# Maturation of sorted neurons between day 40 and day 120 in human telencephalic organoids [1-201 of 604]

Neurons were isolated by FACS from dorsal forebrain organoids grown from H9 human embryonic stem cells, using a dTomato reporter driven by the synapsin-1 promoter. Neurons from day-120 organoids are compared with those from day-40 organoids. Over this period, cortical development moves from deep-layer to upper-layer neuron production and gliogenesis begins.

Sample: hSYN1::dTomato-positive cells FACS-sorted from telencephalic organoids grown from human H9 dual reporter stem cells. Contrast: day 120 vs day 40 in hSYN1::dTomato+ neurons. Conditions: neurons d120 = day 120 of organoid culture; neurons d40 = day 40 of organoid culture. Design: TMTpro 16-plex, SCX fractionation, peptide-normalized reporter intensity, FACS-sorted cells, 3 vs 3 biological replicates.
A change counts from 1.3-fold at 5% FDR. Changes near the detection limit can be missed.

Of 5764 proteins compared, 316 were higher and 288 lower in “neurons d120” than in “neurons d40”.

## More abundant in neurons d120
RCVRN: 11-fold; BHLHE22: 8.8-fold; THBS1: 4.7-fold; FAM13A: 4.2-fold; HNMT: 3.6-fold; LMNA: 3.6-fold; TSPO: 3.6-fold; SRM: 3.5-fold; TIAM2: 3.4-fold; FABP7: 3.4-fold; PAG1: 3.4-fold; LGALS1: 3.4-fold; SULT1A1: 3.2-fold; FHDC1: 3.1-fold; TCEAL5: 3-fold; ENC1: 3-fold; POU3F3: 3-fold; NFIX: 3-fold; TMT1A: 3-fold; PRAG1: 2.9-fold; MTARC2: 2.8-fold; CUX2: 2.8-fold; TCF4: 2.8-fold; POU3F2: 2.8-fold; IFI16: 2.7-fold; DPY19L1: 2.7-fold; SATB2: 2.7-fold; WIPF3: 2.7-fold; HEBP2: 2.6-fold; EPB41L2: 2.6-fold.
AHNAK: 2.5-fold; ZBTB20: 2.5-fold; NFIC: 2.5-fold; SDCBP: 2.5-fold; SHTN1: 2.5-fold; MAP3K20: 2.4-fold; PLXNA2: 2.4-fold; FTL: 2.4-fold; NHSL1: 2.4-fold; SETD7: 2.3-fold; NFIB: 2.3-fold; ZHX1: 2.3-fold; CDKN2C: 2.3-fold; DNASE2: 2.2-fold; ZBTB18: 2.2-fold; NEUROD2: 2.2-fold; ZC3HAV1: 2.1-fold; FOXG1: 2.1-fold; PHF20L1: 2.1-fold; HSD17B11: 2.1-fold; NUDT4: 2.1-fold; GPX8: 2.1-fold; MN1: 2.1-fold; ELAPOR1: 2.1-fold; GSTO1: 2.1-fold; ZNF703: 2-fold; GLIPR2: 2-fold; FLNC: 2-fold; TAGLN2: 2-fold; CSRP2: 2-fold.
EPHA3: 2-fold; FLOT2: 2-fold; HDAC4: 2-fold; FTH1: 2-fold; SORL1: 1.9-fold; PDE2A: 1.9-fold; TCEAL3: 1.9-fold; IGSF3: 1.9-fold; PLXNA4: 1.9-fold; RAP2A: 1.9-fold; STOM: 1.9-fold; MLLT3: 1.9-fold; ATL3: 1.9-fold; TMSB4X: 1.9-fold; FLOT1: 1.9-fold; DPP7: 1.8-fold; EPHX1: 1.8-fold; NDRG1: 1.8-fold; GRPEL2: 1.8-fold; GRAMD1B: 1.8-fold; PRDX1: 1.8-fold; RAB29: 1.8-fold; TRIM47: 1.8-fold; INF2: 1.8-fold; NENF: 1.8-fold; GM2A: 1.8-fold; CRYL1: 1.8-fold; TCF3: 1.7-fold; ANXA6: 1.7-fold; SPIRE1: 1.7-fold.
PURB: 1.7-fold; SH3PXD2A: 1.7-fold; RCOR1: 1.7-fold; ZHX2: 1.7-fold; AMER2: 1.7-fold; PTGFRN: 1.7-fold; SOX11: 1.7-fold; SMS: 1.7-fold; GRIA3: 1.7-fold; VCAN: 1.7-fold; TAPBP: 1.7-fold.

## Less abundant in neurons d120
EBF3: 4.8-fold; CPNE4: 4.6-fold; LIN28A: 4.5-fold; PEG3: 4.5-fold; IGF2BP1: 4.4-fold; VAT1L: 4.1-fold; HMGA2: 4-fold; SYN3: 3.9-fold; ZNF521: 3.4-fold; CELF4: 3.3-fold; CAMK2A: 3.3-fold; CALB2: 3.2-fold; SERPINI1: 3-fold; SCG2: 3-fold; ANK3: 2.9-fold.
DNMT3B: 2.9-fold; TSC22D3: 2.9-fold; IGF2BP3: 2.8-fold; GUCY1A2: 2.8-fold; LCOR: 2.7-fold; DHCR24: 2.7-fold; GABRA3: 2.6-fold; VSTM2L: 2.6-fold; KHDRBS2: 2.6-fold; HMGCS1: 2.6-fold; TPPP3: 2.5-fold; ELAPOR2: 2.5-fold; SNCG: 2.5-fold; VSNL1: 2.5-fold; SSBP2: 2.4-fold.
DMTN: 2.4-fold; CADPS: 2.4-fold; SRSF12: 2.3-fold; SIPA1L2: 2.3-fold; PGM2L1: 2.3-fold; VWA5A: 2.3-fold; GPRASP1: 2.3-fold; NRP2: 2.2-fold; KAZN: 2.2-fold; PTBP3: 2.2-fold; CALB1: 2.2-fold; NECAB2: 2.2-fold; SFT2D3: 2.2-fold; NDRG4: 2.1-fold; IDI1: 2.1-fold.
IGF2BP2: 2-fold; PRPH: 2-fold; BCAT1: 2-fold; MAP6: 2-fold; ACAT2: 2-fold; ZNF423: 2-fold; TARBP2: 2-fold; NOVA1: 2-fold; NRXN2: 2-fold; SSBP3: 2-fold; CELF3: 2-fold; PCSK1N: 1.9-fold; SEC11C: 1.9-fold; DICER1: 1.9-fold; INA: 1.9-fold.
CPD: 1.9-fold; FDFT1: 1.9-fold; FBXO3: 1.9-fold; MACROH2A2: 1.9-fold; DNMT3A: 1.9-fold; AMPH: 1.9-fold; ZNF618: 1.9-fold; POU2F1: 1.9-fold; SCD: 1.8-fold; CXXC5: 1.8-fold; AKAP14: 1.8-fold; CPEB4: 1.8-fold; COX17: 1.8-fold; DST: 1.8-fold; LYPLA2: 1.8-fold.
PRKAR2B: 1.8-fold; FADS2: 1.8-fold; FADS1: 1.8-fold; EPB41: 1.7-fold; TDG: 1.7-fold; MVK: 1.7-fold; NECAP1: 1.7-fold; CPLX2: 1.7-fold; PJA2: 1.7-fold; CARMIL3: 1.7-fold; TNRC6C: 1.7-fold; HMGA1: 1.7-fold; PRKCB: 1.7-fold; NAP1L5: 1.7-fold; PPP3CA: 1.7-fold.
PUDP: 1.7-fold; LBR: 1.7-fold; MAP2: 1.7-fold; ETNK1: 1.7-fold; MACROD2: 1.7-fold; ATP6V1G1: 1.7-fold; SCG3: 1.6-fold; CNBP: 1.6-fold; FKBP5: 1.6-fold; YTHDC2: 1.6-fold.

Upper-layer neuron transcription factors SATB2, CUX2, POU3F2 and POU3F3 are higher at day 120. The fetal RNA-binding proteins LIN28A, IGF2BP1 and IGF2BP3 and the chromatin protein HMGA2 are higher at day 40. Rises in FABP7 and galectin-1 may partly reflect glial cells appearing in the organoid, and many of these shifts accompany organoid age in progenitors as well.